**LOC100814871 DUF3700 domain-containing protein in Glycine max**

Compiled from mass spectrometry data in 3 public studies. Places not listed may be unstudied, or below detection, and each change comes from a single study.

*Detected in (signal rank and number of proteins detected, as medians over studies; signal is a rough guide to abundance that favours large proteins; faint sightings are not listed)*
- alternative protein food [#1500 of 4300 (1 study)]
- seed [#1500 of 3500 (1 study)]

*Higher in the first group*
- flooding (2 days) vs non-flooded, in wild type [roots including hypocotyl of 4-day-old soybean seedlings, cultivar Enrei]: 19x (n=3)
- flooding (2 days) vs non-flooded, in mutant line [roots including hypocotyl of 4-day-old soybean seedlings, flooding-tolerant mutant line]: 16x (n=3)